## Cytochrome b5 (PHATRDRAFT_30770), Phaeodactylum tricornutum

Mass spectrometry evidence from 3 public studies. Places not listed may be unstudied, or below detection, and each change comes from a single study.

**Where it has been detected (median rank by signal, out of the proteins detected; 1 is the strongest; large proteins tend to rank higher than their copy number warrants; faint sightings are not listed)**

cultured cells — #980 of 3800 (3 studies, 360 to 1900)
cultured cells (Phaeodactylum tricornutum with Marinobacter sp.) — #1900 of 4300 (1 study)
cultured cells (Phaeodactylum tricornutum with Rhodophyticola sp.) — #2000 of 4600 (1 study)